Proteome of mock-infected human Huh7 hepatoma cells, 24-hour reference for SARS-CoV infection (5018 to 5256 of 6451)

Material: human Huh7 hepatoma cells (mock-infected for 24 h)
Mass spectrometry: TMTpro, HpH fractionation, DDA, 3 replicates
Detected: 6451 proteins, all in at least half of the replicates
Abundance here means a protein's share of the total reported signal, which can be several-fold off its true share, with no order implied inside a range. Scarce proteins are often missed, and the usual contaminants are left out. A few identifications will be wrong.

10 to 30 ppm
Isobutyryl-CoA dehydrogenase, mitochondrial (ACAD8); Actin-related protein 8 (ACTR8); Acylphosphatase-1 (ACYP1); Aftiphilin (AFTPH); RAC-alpha serine/threonine-protein kinase (AKT1); Dolichyl pyrophosphate Glc1Man9GlcNAc2 alpha-1,3-glucosyltransferase (ALG8); Alpha-1,2-mannosyltransferase ALG9 (ALG9); Probable imidazolonepropionase (AMDHD1); Annexin A1 (ANXA1); ADP-ribosylation factor-like protein 6-interacting protein 6 (ARL6IP6); Activating transcription factor 7-interacting protein 1 (ATF7IP); V-type proton ATPase subunit F (ATP6V1F); B-cell lymphoma/leukemia 10 (BCL10); Bridge-like lipid transfer protein family member 2 (BLTP2); Bridge-like lipid transfer protein family member 3A (BLTP3A); Uncharacterized protein C1orf198 (C1orf198); Calcium-binding and coiled-coil domain-containing protein 2 (CALCOCO2); Calmodulin-regulated spectrin-associated protein 2 (CAMSAP2).
Protein CASC3 (CASC3); Caveolin-1 (CAV1); Coiled-coil domain-containing protein 127 (CCDC127); Cerebral cavernous malformations 2 protein (CCM2); Cell division cycle-associated protein 2 (CDCA2); Cyclin-dependent kinase 17 (CDK17); Cerebellar degeneration-related protein 2 (CDR2); Centrosomal protein of 41 kDa (CEP41); Ceramide synthase 4 (CERS4); Complement factor B (CFB); Cingulin-like protein 1 (CGNL1); Protein capicua homolog (CIC); H(+)/Cl(-) exchange transporter 3 (CLCN3); Calsyntenin-3 (CLSTN3); C-Maf-inducing protein (CMIP); Metal transporter CNNM4 (CNNM4); CCR4-NOT transcription complex subunit 8 (CNOT8); CREB-binding protein (CREBBP).
Very large A-kinase anchor protein (CRYBG3); CTD nuclear envelope phosphatase 1 (CTDNEP1); Catenin alpha-2 (CTNNA2); Cytochrome P450 2J2 (CYP2J2); Cytochrome P450 4F12 (CYP4F12); DDB1- and CUL4-associated factor 5 (DCAF5); Dolichol-phosphate mannosyltransferase subunit 3 (DPM3); Ribonuclease 3 (DROSHA); D-aminoacyl-tRNA deacylase 2 (DTD2); Dysferlin (DYSF); Eukaryotic translation initiation factor 4E transporter (EIF4ENIF1); EGF domain-specific O-linked N-acetylglucosamine transferase (EOGT); Epsin-2 (EPN2); ETS domain-containing transcription factor ERF (ERF); F-box/LRR-repeat protein 18 (FBXL18); F-box only protein 30 (FBXO30); F-box only protein 4 (FBXO4); rRNA-processing protein FCF1 homolog (FCF1).
FHF complex subunit HOOK-interacting protein 1B (FHIP1B); Ribitol 5-phosphate transferase FKRP (FKRP); Flavin-containing monooxygenase 5 (FMO5); Hepatocyte nuclear factor 3-beta (FOXA2); Protein FRG1 (FRG1); FYVE and coiled-coil domain-containing protein 1 (FYCO1); Tyrosine-protein kinase Fyn (FYN); Polypeptide N-acetylgalactosaminyltransferase 11 (GALNT11); Polypeptide N-acetylgalactosaminyltransferase 5 (GALNT5); GAS2-like protein 3 (GAS2L3); Guanylate-binding protein 2 (GBP2); Grancalcin (GCA); GDP-L-fucose synthase (GFUS); DNA replication complex GINS protein PSF2 (GINS2); D-glucuronyl C5-epimerase (GLCE); Glycolipid transfer protein (GLTP); Golgin subfamily A member 8B (GOLGA8B); Putative golgin subfamily A member 8I (GOLGA8IP).
GON-4-like protein (GON4L); Glycogen synthase kinase-3 alpha (GSK3A); Transcription initiation factor IIA subunit 2 (GTF2A2); Translation factor GUF1, mitochondrial (GUF1); Histone H2B type 2-E (H2BC21); E3 ubiquitin-protein ligase HECTD3 (HECTD3); Protein Hikeshi (HIKESHI); Hepatocyte nuclear factor 1-beta (HNF1B); Hyccin (HYCC1); Interferon-related developmental regulator 1 (IFRD1); Inhibitor of nuclear factor kappa-B kinase subunit beta (IKBKB); Innate immunity activator protein (INAVA); T-cell immunomodulatory protein (ITFG1); Inositol 1,4,5-trisphosphate-gated calcium channel ITPR1 (ITPR1); Junctional cadherin 5-associated protein (JCAD); Transcription factor JunD (JUND); Histone acetyltransferase KAT2A (KAT2A); Katanin p60 ATPase-containing subunit A1 (KATNA1).
Kelch repeat and BTB domain-containing protein 7 (KBTBD7); E3 ubiquitin-protein ligase KCMF1 (KCMF1); BTB/POZ domain-containing protein KCTD9 (KCTD9); Krueppel-like factor 16 (KLF16); Kynurenine--oxoglutarate transaminase 1 (KYAT1); Laminin subunit beta-2 (LAMB2); Leucine-rich repeat-containing protein 57 (LRRC57); Leucine zipper transcription factor-like protein 1 (LZTFL1); Transcription factor MafF (MAFF); Membrane-associated guanylate kinase, WW and PDZ domain-containing protein 1 (MAGI1); Epididymis-specific alpha-mannosidase (MAN2B2); Mitogen-activated protein kinase kinase kinase kinase 3 (MAP4K3); Target of rapamycin complex 2 subunit MAPKAP1 (MAPKAP1); MAP/microtubule affinity-regulating kinase 3 (MARK3); Methyl-CpG-binding domain protein 4 (MBD4); MAPK regulated corepressor interacting protein 2 (MCRIP2); Magnesium-dependent phosphatase 1 (MDP1); Enoyl-[acyl-carrier-protein] reductase, mitochondrial (MECR).
Protein-L-histidine N-pros-methyltransferase (METTL9); Sodium-dependent glucose transporter 1 (MFSD4B); MICAL-like protein 1 (MICALL1); MOB-like protein phocein (MOB4); Mannose-P-dolichol utilization defect 1 protein (MPDU1); Multivesicular body subunit 12A (MVB12A); Myeloid differentiation primary response protein MyD88 (MYD88); Unconventional myosin-VIIa (MYO7A); N-alpha-acetyltransferase 11 (NAA11); N-alpha-acetyltransferase 30 (NAA30); N-alpha-acetyltransferase 40 (NAA40); Neuron navigator 2 (NAV2); Neurocalcin-delta (NCALD); Neuronal calcium sensor 1 (NCS1); NADH dehydrogenase [ubiquinone] 1 alpha subcomplex subunit 3 (NDUFA3); Arginine-hydroxylase NDUFAF5, mitochondrial (NDUFAF5); NADH dehydrogenase [ubiquinone] 1 beta subcomplex subunit 7 (NDUFB7); Ephexin-1 (NGEF).
BOS complex subunit NOMO3 (NOMO3); Atrial natriuretic peptide receptor 2 (NPR2); Nuclear receptor subfamily 6 group A member 1 (NR6A1); 5'(3')-deoxyribonucleotidase, cytosolic type (NT5C); Diphosphoinositol polyphosphate phosphohydrolase 1 (NUDT3); NTF2-related export protein 1 (NXT1); 5-oxoprolinase (OPLAH); tRNA N6-adenosine threonylcarbamoyltransferase, mitochondrial (OSGEPL1); Prolyl 3-hydroxylase 2 (P3H2); Poly(ADP-ribose) glycohydrolase (PARG); Protocadherin gamma-B5 (PCDHGB5); mRNA (2'-O-methyladenosine-N(6)-)-methyltransferase (PCIF1); CDP-diacylglycerol--glycerol-3-phosphate 3-phosphatidyltransferase, mitochondrial (PGS1); PHD finger protein 10 (PHF10); Histone lysine demethylase PHF8 (PHF8); Phytanoyl-CoA hydroxylase-interacting protein-like (PHYHIPL); PITH domain-containing protein 1 (PITHD1); Plasminogen receptor (KT) (PLGRKT).
Phospholipid scramblase 1 (PLSCR1); Protein O-mannosyl-transferase 1 (POMT1); Liprin-beta-2 (PPFIBP2); Peptidyl-prolyl cis-trans isomerase C (PPIC); Serine/threonine-protein phosphatase 2A 56 kDa regulatory subunit gamma isoform (PPP2R5C); Phosphoribosyltransferase domain-containing protein 1 (PRTFDC1); Exopolyphosphatase PRUNE1 (PRUNE1); Protein prenyltransferase alpha subunit repeat-containing protein 1 (PTAR1); Uncharacterized protein FLJ45252 (Q6ZSR9); Ras-related protein Rab-12 (RAB12); Rab GTPase-binding effector protein 2 (RABEP2); Rab9 effector protein with kelch motifs (RABEPK); Ras-specific guanine nucleotide-releasing factor RalGPS2 (RALGPS2); Rap guanine nucleotide exchange factor 2 (RAPGEF2); MHC class II regulatory factor RFX1 (RFX1); Rho-related GTP-binding protein RhoB (RHOB); Serine/threonine-protein kinase RIO1 (RIOK1); E3 ubiquitin-protein ligase RNF10 (RNF10).
RWD domain-containing protein 4 (RWDD4); Sal-like protein 2 (SALL2); Secernin-2 (SCRN2); Succinate dehydrogenase assembly factor 2, mitochondrial (SDHAF2); Serine dehydratase-like (SDSL); Semaphorin-4C (SEMA4C); O-phosphoseryl-tRNA(Sec) selenium transferase (SEPSECS); Sestrin-2 (SESN2); Histone-lysine N-methyltransferase SETMAR (SETMAR); Splicing factor 3B subunit 5 (SF3B5); Sideroflexin-4 (SFXN4); Endophilin-B2 (SH3GLB2); SHC SH2 domain-binding protein 1 (SHCBP1); Sucrase-isomaltase, intestinal (SI); SID1 transmembrane family member 2 (SIDT2); NAD-dependent protein deacylase sirtuin-6 (SIRT6); Monocarboxylate transporter 10 (SLC16A10); Sialin (SLC17A5).
Thiamine transporter 1 (SLC19A2); Solute carrier family 25 member 36 (SLC25A36); Proton myo-inositol cotransporter (SLC2A13); Zinc transporter 6 (SLC30A6); Zinc transporter 7 (SLC30A7); Structural maintenance of chromosomes protein 5 (SMC5); Sorting nexin-24 (SNX24); Sterol O-acyltransferase 2 (SOAT2); Transcription factor SOX-13 (SOX13); Transcription factor Sp3 (SP3); Signal peptide peptidase-like 2A (SPPL2A); CMP-N-acetylneuraminate-beta-galactosamide-alpha-2,3-sialyltransferase 2 (ST3GAL2); Signal transducer and activator of transcription 6 (STAT6); STING ER exit protein (STEEP1); Protein SYS1 homolog (SYS1); SUZ RNA-binding domain-containing (SZRD1); Transforming acidic coiled-coil-containing protein 2 (TACC2); Tax1-binding protein 1 (TAX1BP1).
TBC1 domain family member 23 (TBC1D23); Testis development-related protein (TDRP); tRNA (32-2'-O)-methyltransferase regulator THADA (THADA); TERF1-interacting nuclear factor 2 (TINF2); Transmembrane protein 160 (TMEM160); Transmembrane protein 161A (TMEM161A); Transmembrane protein 176B (TMEM176B); Tropomyosin beta chain (TPM2); Trafficking protein particle complex subunit 12 (TRAPPC12); Trafficking protein particle complex subunit 5 (TRAPPC5); Zinc finger protein RFP (TRIM27); tRNA:m(4)X modification enzyme TRM13 homolog (TRMT13); tRNA 2'-phosphotransferase 1 (TRPT1); tRNA-splicing endonuclease subunit Sen54 (TSEN54); Tetratricopeptide repeat protein 28 (TTC28); Tetratricopeptide repeat protein 33 (TTC33); Tubulin alpha-1A chain (TUBA1A); Dolichyl-diphosphooligosaccharide--protein glycosyltransferase subunit TUSC3 (TUSC3).
Speckle targeted PIP5K1A-regulated poly(A) polymerase (TUT1); Ubiquitin-conjugating enzyme E2 J2 (UBE2J2); Ubiquitin/ISG15-conjugating enzyme E2 L6 (UBE2L6); Ubiquitin-conjugating enzyme E2 R2 (UBE2R2); Ubinuclein-1 (UBN1); 2-hydroxyacylsphingosine 1-beta-galactosyltransferase (UGT8); Unconventional prefoldin RPB5 interactor 1 (URI1); Harmonin (USH1C); Valine--tRNA ligase, mitochondrial (VARS2); von Hippel-Lindau disease tumor suppressor (VHL); Vacuolar ATPase assembly protein VMA22 (VMA22); WD repeat-containing protein 13 (WDR13); WD repeat-containing protein 44 (WDR44); Zinc finger and BTB domain-containing protein 5 (ZBTB5); Zinc finger and BTB domain-containing protein 7B (ZBTB7B); Zinc finger CCHC domain-containing protein 17 (ZCCHC17); Zinc finger CCHC domain-containing protein 7 (ZCCHC7); Zinc finger CCHC domain-containing protein 9 (ZCCHC9).
mRNA decay activator protein ZFP36L2 (ZFP36L2); Zinc finger MYND domain-containing protein 11 (ZMYND11); Zinc finger protein 292 (ZNF292); Zinc finger protein 579 (ZNF579); Zinc finger protein 740 (ZNF740).